# Protein content of the crude synaptosomal fraction from postnatal day 70 mouse frontal cortex [1-234 of 2817]

Frontal cortex from young adult wild-type mice at postnatal day 70 was homogenized. A crude synaptosomal pellet was prepared with a commercial synaptic protein extraction reagent and analysed by label-free mass spectrometry. The pellet is enriched in nerve terminals but also carries glia-derived membranes, myelin and mitochondria.

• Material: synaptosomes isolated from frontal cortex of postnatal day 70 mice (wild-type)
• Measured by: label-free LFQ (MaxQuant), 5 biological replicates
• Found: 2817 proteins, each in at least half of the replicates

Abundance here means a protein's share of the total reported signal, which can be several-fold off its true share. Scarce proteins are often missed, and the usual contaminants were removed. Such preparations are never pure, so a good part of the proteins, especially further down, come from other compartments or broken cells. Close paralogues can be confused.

| rank | gene | protein name | amount (%) | annotated in |
| --- | --- | --- | --- | --- |
| 1 | Acta1/Actc1/Acta2/… | Actin, alpha skeletal muscle | 1.8 | cytoplasm and cytoskeleton |
| 2 | Atp1b1 | Sodium/potassium-transporting ATPase subunit beta-1 | 1.2 | cell membrane and apical cell membrane |
| 3 | Vdac1 | Non-selective voltage-gated ion channel VDAC1 | 1.1 | mitochondrion and cell membrane |
| 4 | Atp5f1b | ATP synthase F(1) complex catalytic subunit beta, mitochondrial | 1.1 | mitochondrion |
| 5 | Ywhaz | 14-3-3 protein zeta/delta | 0.94 | cytoplasm and melanosome |
| 6 | Aldoa | Fructose-bisphosphate aldolase A | 0.93 | cytoplasm and myofibril |
| 7 | Atp5f1a | ATP synthase F(1) complex subunit alpha, mitochondrial | 0.86 | mitochondrion and cell membrane |
| 8 | Thy1 | Thy-1 membrane glycoprotein | 0.83 | cell membrane |
| 9 | Tubb2a | Tubulin beta-2A chain | 0.82 | cytoplasm and cytoskeleton |
| 10 | Atp1a3 | Sodium/potassium-transporting ATPase subunit alpha-3 | 0.82 | cell membrane |
| 11 | Mdh2 | Malate dehydrogenase, mitochondrial | 0.77 | mitochondrion |
| 12 | Camk2a | Calcium/calmodulin-dependent protein kinase type II subunit alpha | 0.77 | cytoplasm and synapse |
| 13 | Slc25a3 | Solute carrier family 25 member 3 | 0.77 | mitochondrion |
| 14 | Ckb | Creatine kinase B-type | 0.76 | cytoplasm and cytosol |
| 15 | Mbp | Myelin basic protein | 0.73 | myelin membrane and cytoplasm |
| 16 | Gapdh | Glyceraldehyde-3-phosphate dehydrogenase | 0.73 | cytoplasm and cytosol |
| 17 | Slc25a4 | ADP/ATP translocase 1 | 0.68 | mitochondrion and membrane |
| 18 | Plp1 | Myelin proteolipid protein | 0.67 | cell membrane and myelin membrane |
| 19 | Dpysl2 | Dihydropyrimidinase-related protein 2 | 0.66 | cytoplasm and cytosol |
| 20 | Basp1 | Brain acid soluble protein 1 | 0.62 | cell membrane and cell projection |
| 21 | Stxbp1 | Syntaxin-binding protein 1 | 0.62 | cytoplasm and cytosol |
| 22 | Slc1a2 | Excitatory amino acid transporter 2 | 0.59 | cell membrane |
| 23 | Tuba4a | Tubulin alpha-4A chain | 0.53 | cytoplasm and cytoskeleton |
| 24 | Atp1a1 | Sodium/potassium-transporting ATPase subunit alpha-1 | 0.53 | cell membrane and basolateral cell membrane |
| 25 | Slc25a5 | ADP/ATP translocase 2 | 0.49 | mitochondrion and membrane |
| 26 | Got2 | Aspartate aminotransferase, mitochondrial | 0.49 | mitochondrion and cell membrane |
| 27 | Tubb4a | Tubulin beta-4A chain | 0.46 | cytoplasm and cytoskeleton |
| 28 | Aco2 | Aconitate hydratase, mitochondrial | 0.46 | mitochondrion |
| 29 | Syn1 | Synapsin-1 | 0.44 | synapse and Golgi |
| 30 | Slc1a3 | Excitatory amino acid transporter 1 | 0.44 | cell membrane |
| 31 | Ckmt1 | Creatine kinase U-type, mitochondrial | 0.44 | mitochondrion |
| 32 | Gpm6a | Neuronal membrane glycoprotein M6-a | 0.43 | cell membrane and cell projection |
| 33 | Syp | Synaptophysin | 0.42 | cytoplasmic vesicle and secretory vesicle |
| 34 | Mdh1 | Malate dehydrogenase, cytoplasmic | 0.42 | cytoplasm and cytosol |
| 35 | Uqcrc2 | Cytochrome b-c1 complex subunit 2, mitochondrial | 0.42 | mitochondrion |
| 36 | Cs | Citrate synthase, mitochondrial | 0.41 | mitochondrion |
| 37 | Tubb5 | Tubulin beta-5 chain | 0.41 | cytoplasm and cytoskeleton |
| 38 | Syt1 | Synaptotagmin-1 | 0.41 | cytoplasmic vesicle and secretory vesicle membrane |
| 39 | Eno1 | Alpha-enolase | 0.4 | cytoplasm and cell membrane |
| 40 | Hspa8 | Heat shock cognate 71 kDa protein | 0.4 | cytoplasm and melanosome |
| 41 | Gnb1 | Guanine nucleotide-binding protein G(I)/G(S)/G(T) subunit beta-1 | 0.4 |  |
| 42 | Cltc | Clathrin heavy chain 1 | 0.39 | cytoplasmic vesicle membrane and membrane |
| 43 | Tpi1 | Triosephosphate isomerase | 0.39 | cytoplasm |
| 44 | Uchl1 | Ubiquitin carboxyl-terminal hydrolase isozyme L1 | 0.39 | cytoplasm and endoplasmic reticulum |
| 45 | Glul | Glutamine synthetase | 0.38 | cytoplasm and cytosol |
| 46 | Pkm | Pyruvate kinase PKM | 0.38 | cytoplasm and nucleus |
| 47 | Cox4i1 | Cytochrome c oxidase subunit 4 isoform 1, mitochondrial | 0.37 | mitochondrion |
| 48 | Snap25 | Synaptosomal-associated protein 25 | 0.36 | cytoplasm and perinuclear region |
| 49 | Syn2 | Synapsin-2 | 0.36 | synapse |
| 50 | Ywhag | 14-3-3 protein gamma | 0.36 | cytoplasm and cytosol |
| 51 | Atp6v1b2 | V-type proton ATPase subunit B, brain isoform | 0.35 | apical cell membrane and melanosome |
| 52 | Nsf | Vesicle-fusing ATPase | 0.35 | cytoplasm |
| 53 | Rab3a | Ras-related protein Rab-3A | 0.34 | cytoplasm and cytosol |
| 54 | Mtco2 | Cytochrome c oxidase subunit 2 | 0.34 | mitochondrion |
| 55 | Cox6b1 | Cytochrome c oxidase subunit 6B1 | 0.33 | mitochondrion |
| 56 | Pgk1 | Phosphoglycerate kinase 1 | 0.33 | cytoplasm and cytosol |
| 57 | Ldhb | L-lactate dehydrogenase B chain | 0.33 | cytoplasm and mitochondrion |
| 58 | Cnp | 2',3'-cyclic-nucleotide 3'-phosphodiesterase | 0.32 | membrane and melanosome |
| 59 | Slc6a1 | Sodium- and chloride-dependent GABA transporter 1 | 0.32 | cell membrane and presynapse |
| 60 | Atp5pb | ATP synthase peripheral stalk subunit b, mitochondrial | 0.32 | mitochondrion |
| 61 | Atp5f1c | ATP synthase F(1) complex subunit gamma, mitochondrial | 0.3 | mitochondrion |
| 62 | Atp1b2 | Sodium/potassium-transporting ATPase subunit beta-2 | 0.3 | cell membrane |
| 63 | Prdx5 | Peroxiredoxin-5, mitochondrial | 0.3 | mitochondrion and cytoplasm |
| 64 | Pgam1 | Phosphoglycerate mutase 1 | 0.3 |  |
| 65 | Pebp1 | Phosphatidylethanolamine-binding protein 1 | 0.3 | cytoplasm |
| 66 | Nptn | Neuroplastin | 0.29 | cell membrane and postsynaptic density |
| 67 | Ppia | Peptidyl-prolyl cis-trans isomerase A | 0.29 | cytoplasm and secreted |
| 68 | Atp6v1a | V-type proton ATPase catalytic subunit A | 0.29 | cytoplasm and cytosol |
| 69 | Cfl1 | Cofilin-1 | 0.29 | nucleus and cytoplasm |
| 70 | Stx1b | Syntaxin-1B | 0.28 | membrane |
| 71 | Vdac3 | Non-selective voltage-gated ion channel VDAC3 | 0.27 | mitochondrion and membrane |
| 72 | Vamp2 | Vesicle-associated membrane protein 2 | 0.26 | cytoplasmic vesicle and secretory vesicle |
| 73 | Eno2 | Gamma-enolase | 0.25 | cytoplasm and cell membrane |
| 74 | Atp1a2 | Sodium/potassium-transporting ATPase subunit alpha-2 | 0.25 | membrane and cell membrane |
| 75 | Idh3a | Isocitrate dehydrogenase [NAD] subunit alpha, mitochondrial | 0.25 | mitochondrion |
| 76 | Sptbn2 | Spectrin beta chain | 0.25 |  |
| 77 | Hk1 | Hexokinase-1 | 0.24 | mitochondrion and cytoplasm |
| 78 | Uqcr10 | Cytochrome b-c1 complex subunit 9 | 0.23 | mitochondrion |
| 79 | Atp5f1d | ATP synthase F(1) complex subunit delta, mitochondrial | 0.23 | mitochondrion |
| 80 | Cox6c | Cytochrome c oxidase subunit 6C | 0.23 | mitochondrion |
| 81 | Uqcrc1 | Cytochrome b-c1 complex subunit 1, mitochondrial | 0.23 | mitochondrion |
| 82 | Ndufa4 | Cytochrome c oxidase subunit NDUFA4 | 0.23 | mitochondrion |
| 83 | Eef1a1 | Elongation factor 1-alpha 1 | 0.22 | cytoplasm and nucleus |
| 84 | Stx1a | Syntaxin-1A | 0.22 | cytoplasmic vesicle and secretory vesicle |
| 85 | Snca | Alpha-synuclein | 0.22 | cytoplasm and membrane |
| 86 | Glud1 | Glutamate dehydrogenase 1, mitochondrial | 0.22 | mitochondrion and endoplasmic reticulum |
| 87 | Rps27a | Ubiquitin-ribosomal protein eS31 fusion protein | 0.22 | cytoplasm and nucleus |
| 88 | Atp5po | ATP synthase peripheral stalk subunit OSCP, mitochondrial | 0.21 | mitochondrion |
| 89 | Ywhah | 14-3-3 protein eta | 0.21 | cytoplasm |
| 90 | Pdhb | Pyruvate dehydrogenase E1 component subunit beta, mitochondrial | 0.21 | mitochondrion |
| 91 | Tubb3 | Tubulin beta-3 chain | 0.21 | cytoplasm and cytoskeleton |
| 92 | Sod2 | Superoxide dismutase [Mn], mitochondrial | 0.2 | mitochondrion |
| 93 | Camk2b | Calcium/calmodulin-dependent protein kinase type II subunit beta | 0.2 | cytoplasm and cytoskeleton |
| 94 | Pacsin1 | Protein kinase C and casein kinase substrate in neurons protein 1 | 0.2 | cytoplasm and cell projection |
| 95 | Asns | Asparagine synthetase [glutamine-hydrolyzing] | 0.2 |  |
| 96 | Atp5pd | ATP synthase peripheral stalk subunit d, mitochondrial | 0.2 | mitochondrion |
| 97 | Idh3b | Isocitrate dehydrogenase | 0.19 |  |
| 98 | Atp6v0a1 | V-type proton ATPase 116 kDa subunit a 1 | 0.19 | cytoplasmic vesicle and clathrin-coated vesicle membrane |
| 99 | Ywhae | 14-3-3 protein epsilon | 0.19 | nucleus and cytoplasm |
| 100 | Tppp | Tubulin polymerization-promoting protein | 0.19 | Golgi and cytoplasm |
| 101 | Prdx1 | Peroxiredoxin-1 | 0.19 | cytoplasm |
| 102 | Atp5mf | ATP synthase F(0) complex subunit f, mitochondrial | 0.19 | mitochondrion |
| 103 | Abi1 | Abl interactor 1 | 0.19 | cytoplasm and nucleus |
| 104 | Septin7 | Septin-7 | 0.19 | cytoplasm and chromosome |
| 105 | Mrpl41 | Large ribosomal subunit protein mL41 | 0.19 | mitochondrion |
| 106 | Snap91 | Clathrin coat assembly protein AP180 | 0.18 | cell membrane and membrane |
| 107 | Ppp2r1a | Serine/threonine-protein phosphatase 2A 65 kDa regulatory subunit A alpha isoform | 0.18 | cytoplasm and nucleus |
| 108 | Hspd1 | 60 kDa heat shock protein, mitochondrial | 0.18 | mitochondrion |
| 109 | Fkbp1a | Peptidyl-prolyl cis-trans isomerase FKBP1A | 0.18 | cytoplasm and cytosol |
| 110 | Got1 | Aspartate aminotransferase, cytoplasmic | 0.18 | cytoplasm |
| 111 | Hspe1 | 10 kDa heat shock protein, mitochondrial | 0.18 | mitochondrion |
| 112 | Acat1 | Acetyl-CoA acetyltransferase, mitochondrial | 0.18 | mitochondrion |
| 113 | Sptbn1 | Spectrin beta chain, non-erythrocytic 1 | 0.17 | cytoplasm and cytoskeleton |
| 114 | Gpm6b | Neuronal membrane glycoprotein M6-b | 0.17 | membrane and cell membrane |
| 115 | Ywhab | 14-3-3 protein beta/alpha | 0.17 | cytoplasm and melanosome |
| 116 | Septin11 | Septin-11 | 0.17 | cytoplasm and cytoskeleton |
| 117 | Sncb | Beta-synuclein | 0.17 | cytoplasm |
| 118 | Atp6v1g2 | V-type proton ATPase subunit G 2 | 0.16 | melanosome and cytoplasmic vesicle |
| 119 | Cycs | Cytochrome c, somatic | 0.16 | mitochondrion |
| 120 | Sh3gl2 | Endophilin-A1 | 0.16 | cytoplasm and membrane |
| 121 | Pfn2 | Profilin-2 | 0.16 | cytoplasm and cytoskeleton |
| 122 | Sod1 | Superoxide dismutase [Cu-Zn] | 0.16 | cytoplasm and nucleus |
| 123 | Tuba1a/Tuba3a | Tubulin alpha-1A chain | 0.15 | cytoplasm and cytoskeleton |
| 124 | Ap2m1 | AP-2 complex subunit mu | 0.15 | cell membrane and membrane |
| 125 | Atp5mg | ATP synthase F(0) complex subunit g, mitochondrial | 0.15 | mitochondrion |
| 126 | Gap43 | Neuromodulin | 0.15 | cell membrane and cell projection |
| 127 | Gnb2 | Guanine nucleotide-binding protein G(I)/G(S)/G(T) subunit beta-2 | 0.15 | cytoplasm and perinuclear region |
| 128 | Ppp3ca | Protein phosphatase 3 catalytic subunit alpha | 0.15 | cytoplasm and cell membrane |
| 129 | Ldha | L-lactate dehydrogenase A chain | 0.15 | cytoplasm |
| 130 | Atp5me | ATP synthase F(0) complex subunit e, mitochondrial | 0.15 | mitochondrion |
| 131 | Ap2b1 | AP-2 complex subunit beta | 0.15 | cell membrane and membrane |
| 132 | Dnm1 | Dynamin-1 | 0.15 |  |
| 133 | Gpi | Glucose-6-phosphate isomerase | 0.15 | cytoplasm and secreted |
| 134 | Coro1a | Coronin-1A | 0.14 | cytoplasm and cytoskeleton |
| 135 | Rac1 | Ras-related C3 botulinum toxin substrate 1 | 0.14 | cell membrane and melanosome |
| 136 | Dld | Dihydrolipoyl dehydrogenase, mitochondrial | 0.14 | mitochondrion and nucleus |
| 137 | Dlat | Dihydrolipoyllysine-residue acetyltransferase component of pyruvate dehydrogenase complex, mitochondrial | 0.14 | mitochondrion |
| 138 | Ndufs1 | NADH-ubiquinone oxidoreductase 75 kDa subunit, mitochondrial | 0.14 | mitochondrion |
| 139 | Atp6v1e1 | V-type proton ATPase subunit E 1 | 0.14 | apical cell membrane and cytoplasmic vesicle |
| 140 | Syngr3 | Synaptogyrin-3 | 0.14 | cytoplasmic vesicle and secretory vesicle |
| 141 | Pdha1 | Pyruvate dehydrogenase E1 component subunit alpha, somatic form, mitochondrial | 0.13 | mitochondrion |
| 142 | Dnm2 | Dynamin-2 | 0.13 | cytoplasm and cytoskeleton |
| 143 | Alb | Albumin | 0.13 | secreted |
| 144 | Prdx2 | Peroxiredoxin-2 | 0.13 | cytoplasm |
| 145 | Slc25a12 | Electrogenic aspartate/glutamate antiporter SLC25A12, mitochondrial | 0.13 | mitochondrion |
| 146 | Prdx3 | Thioredoxin-dependent peroxide reductase, mitochondrial | 0.13 | mitochondrion and cytoplasm |
| 147 | Prdx6 | Peroxiredoxin-6 | 0.13 | cytoplasm and lysosome |
| 148 | Ndufa6 | NADH dehydrogenase [ubiquinone] 1 alpha subcomplex subunit 6 | 0.13 | mitochondrion |
| 149 | Hsp90aa1 | Heat shock protein HSP 90-alpha | 0.13 | nucleus and cytoplasm |
| 150 | Gls | Glutaminase kidney isoform, mitochondrial | 0.13 | mitochondrion and cytoplasm |
| 151 | Atp2b1 | Plasma membrane calcium-transporting ATPase 1 | 0.13 | cell membrane and basolateral cell membrane |
| 152 | Eef1a2 | Elongation factor 1-alpha 2 | 0.13 | endoplasmic reticulum |
| 153 | Cntn1 | Contactin-1 | 0.13 | cell membrane |
| 154 | Atp6v1h | V-type proton ATPase subunit H | 0.13 | cytoplasmic vesicle and clathrin-coated vesicle membrane |
| 155 | Sirpa | Tyrosine-protein phosphatase non-receptor type substrate 1 | 0.12 | membrane |
| 156 | Gpd2 | Glycerol-3-phosphate dehydrogenase, mitochondrial | 0.12 | mitochondrion |
| 157 | Vps13a | Intermembrane lipid transfer protein VPS13A | 0.12 | mitochondrion and endoplasmic reticulum |
| 158 | Rtn3 | Reticulon-3 | 0.12 | endoplasmic reticulum and Golgi |
| 159 | Cyc1 | Cytochrome c1, heme protein, mitochondrial | 0.12 | mitochondrion |
| 160 | Cisd1 | CDGSH iron-sulfur domain-containing protein 1 | 0.12 | mitochondrion |
| 161 | Ndufa8 | NADH dehydrogenase [ubiquinone] 1 alpha subcomplex subunit 8 | 0.12 | mitochondrion |
| 162 | Slc17a7 | Vesicular glutamate transporter 1 | 0.12 | cytoplasmic vesicle and secretory vesicle |
| 163 | Gatd3 | Glutamine amidotransferase-like class 1 domain-containing protein 3, mitochondrial | 0.12 | mitochondrion |
| 164 | Mmut | Methylmalonyl-CoA mutase, mitochondrial | 0.12 | mitochondrion and cytoplasm |
| 165 | Ywhaq | 14-3-3 protein theta | 0.12 | cytoplasm |
| 166 | Slc3a2 | Amino acid transporter heavy chain SLC3A2 | 0.12 | apical cell membrane and cell membrane |
| 167 | Vsnl1 | Visinin-like protein 1 | 0.12 |  |
| 168 | Uqcrb | Cytochrome b-c1 complex subunit 7 | 0.12 | mitochondrion |
| 169 | Phb2 | Prohibitin-2 | 0.11 | mitochondrion and cytoplasm |
| 170 | Ndufb3 | NADH dehydrogenase [ubiquinone] 1 beta subcomplex subunit 3 | 0.11 | mitochondrion |
| 171 | Ndufs4 | NADH dehydrogenase [ubiquinone] iron-sulfur protein 4, mitochondrial | 0.11 | mitochondrion |
| 172 | Suclg1 | Succinate--CoA ligase [ADP/GDP-forming] subunit alpha, mitochondrial | 0.11 | mitochondrion |
| 173 | Arhgdia | Rho GDP-dissociation inhibitor 1 | 0.11 | cytoplasm |
| 174 | Ndufs3 | NADH dehydrogenase [ubiquinone] iron-sulfur protein 3, mitochondrial | 0.11 | mitochondrion |
| 175 | Aldoc | Fructose-bisphosphate aldolase C | 0.11 |  |
| 176 | Slc25a22 | Mitochondrial glutamate carrier 1 | 0.11 | mitochondrion |
| 177 | Sdha | Succinate dehydrogenase [ubiquinone] flavoprotein subunit, mitochondrial | 0.11 | mitochondrion |
| 178 | Sfxn3 | Sideroflexin-3 | 0.11 | mitochondrion |
| 179 | Shroom2 | Protein Shroom2 | 0.11 | apical cell membrane and cell junction |
| 180 | Napb | Beta-soluble NSF attachment protein | 0.11 | membrane |
| 181 | Abat | 4-aminobutyrate aminotransferase, mitochondrial | 0.11 | mitochondrion |
| 182 | Slc12a5 | Solute carrier family 12 member 5 | 0.11 | cell membrane and cell projection |
| 183 | Rab14 | Ras-related protein Rab-14 | 0.11 | recycling endosome and early endosome membrane |
| 184 | Canx | Calnexin | 0.11 | endoplasmic reticulum and mitochondrion |
| 185 | Map2 | Microtubule-associated protein 2 | 0.11 | cytoplasm and cytoskeleton |
| 186 | Slc25a11 | Mitochondrial 2-oxoglutarate/malate carrier protein | 0.11 | mitochondrion |
| 187 | Usp7 | Ubiquitin carboxyl-terminal hydrolase 7 | 0.11 | nucleus and cytoplasm |
| 188 | Hsp90ab1 | Heat shock protein HSP 90-beta | 0.11 | cytoplasm and melanosome |
| 189 | Ndufb4 | NADH dehydrogenase [ubiquinone] 1 beta subcomplex subunit 4 | 0.11 | mitochondrion |
| 190 | Uqcrfs1 | Cytochrome b-c1 complex subunit Rieske, mitochondrial | 0.1 | mitochondrion |
| 191 | Ndufa10 | NADH dehydrogenase [ubiquinone] 1 alpha subcomplex subunit 10, mitochondrial | 0.1 | mitochondrion |
| 192 | Sucla2 | Succinate--CoA ligase [ADP-forming] subunit beta, mitochondrial | 0.1 | mitochondrion |
| 193 | Ly6h | Lymphocyte antigen 6H | 0.1 | cell membrane |
| 194 | Negr1 | Neuronal growth regulator 1 | 0.1 | cell membrane |
| 195 | Immt | MICOS complex subunit Mic60 | 0.098 | mitochondrion |
| 196 | Cadm3 | Cell adhesion molecule 3 | 0.098 | cell membrane and cell junction |
| 197 | Sv2b | Synaptic vesicle glycoprotein 2B | 0.097 | cytoplasmic vesicle and secretory vesicle |
| 198 | Atp6v0d1 | V-type proton ATPase subunit d 1 | 0.096 | membrane and lysosome |
| 199 | Ntm | Neurotrimin | 0.095 | cell membrane |
| 200 | Dnajc5 | DnaJ homolog subfamily C member 5 | 0.095 | cytoplasm and cytosol |
| 201 | Cap1 | Adenylyl cyclase-associated protein 1 | 0.094 | cell membrane |
| 202 | Rps25 | Small ribosomal subunit protein eS25 | 0.093 | cytoplasm |
| 203 | Oxct1 | Succinyl-CoA:3-ketoacid coenzyme A transferase 1, mitochondrial | 0.092 | mitochondrion |
| 204 | Tufm | Elongation factor Tu, mitochondrial | 0.092 | mitochondrion |
| 205 | Atp2a2 | Sarcoplasmic/endoplasmic reticulum calcium ATPase 2 | 0.09 | endoplasmic reticulum and sarcoplasmic reticulum membrane |
| 206 | Slc8a2 | Sodium/calcium exchanger 2 | 0.09 | cell membrane and basolateral cell membrane |
| 207 | Map6 | Microtubule-associated protein 6 | 0.089 | cytoplasm and cytoskeleton |
| 208 | Gdi1 | Rab GDP dissociation inhibitor alpha | 0.088 | cytoplasm and Golgi |
| 209 | Tnr | Tenascin-R | 0.088 | secreted and extracellular space |
| 210 | Idh3g | Isocitrate dehydrogenase [NAD] subunit gamma 1, mitochondrial | 0.088 | mitochondrion |
| 211 | Sv2a | Synaptic vesicle glycoprotein 2A | 0.088 | presynapse and cytoplasmic vesicle |
| 212 | Camkv | CaM kinase-like vesicle-associated protein | 0.087 | cell membrane and cytoplasmic vesicle membrane |
| 213 | Calr | Calreticulin | 0.087 | endoplasmic reticulum and cytoplasm |
| 214 | Calm3/Calm2/Calm1 | Calmodulin-3 | 0.087 | cytoplasm and cytoskeleton |
| 215 | Ap2a2 | AP-2 complex subunit alpha-2 | 0.086 | cell membrane and membrane |
| 216 | Rph3a | Rabphilin-3A | 0.086 | cytoplasmic vesicle and secretory vesicle |
| 217 | Gnai1 | Guanine nucleotide-binding protein G(i) subunit alpha-1 | 0.086 | nucleus and cytoplasm |
| 218 | Bin1 | Myc box-dependent-interacting protein 1 | 0.085 | nucleus and cytoplasm |
| 219 | Atp6v1d | V-type proton ATPase subunit D | 0.084 | membrane and cytoplasmic vesicle |
| 220 | Atp6v0c | V-type proton ATPase 16 kDa proteolipid subunit c | 0.084 | cytoplasmic vesicle and clathrin-coated vesicle membrane |
| 221 | Ndufa9 | NADH dehydrogenase [ubiquinone] 1 alpha subcomplex subunit 9, mitochondrial | 0.084 | mitochondrion |
| 222 | Fh | Fumarate hydratase, mitochondrial | 0.084 | mitochondrion and cytoplasm |
| 223 | Synj1 | Synaptojanin-1 | 0.083 | cytoplasm and perinuclear region |
| 224 | Lsamp | Limbic system-associated membrane protein | 0.083 | cell membrane |
| 225 | Arpc1a | Actin-related protein 2/3 complex subunit 1A | 0.083 | cytoplasm and cytoskeleton |
| 226 | Ap2a1 | AP-2 complex subunit alpha-1 | 0.082 | cell membrane and membrane |
| 227 | Hspa5 | Endoplasmic reticulum chaperone BiP | 0.082 | endoplasmic reticulum and melanosome |
| 228 | Crym | Ketimine reductase mu-crystallin | 0.081 | cytoplasm |
| 229 | Txn | Thioredoxin | 0.081 | nucleus and cytoplasm |
| 230 | Scamp5 | Secretory carrier-associated membrane protein 5 | 0.081 | cell membrane and Golgi |
| 231 | Mtch2 | Mitochondrial carrier homolog 2 | 0.08 | mitochondrion |
| 232 | Eef1g | Elongation factor 1-gamma | 0.08 |  |
| 233 | Ndufs2 | NADH dehydrogenase [ubiquinone] iron-sulfur protein 2, mitochondrial | 0.08 | mitochondrion |
| 234 | Ca2 | Carbonic anhydrase 2 | 0.08 | cytoplasm and cell membrane |

Presynaptic proteins (synapsin-1, synaptophysin, synaptotagmin-1, Stxbp1), CaMKII alpha and mitochondrial enzymes are abundant. Myelin basic protein and proteolipid protein rank above synapsin-1, synaptophysin and synaptotagmin-1. Together with the astrocyte proteins Slc1a2 and glutamine synthetase, they indicate substantial co-purifying glial material.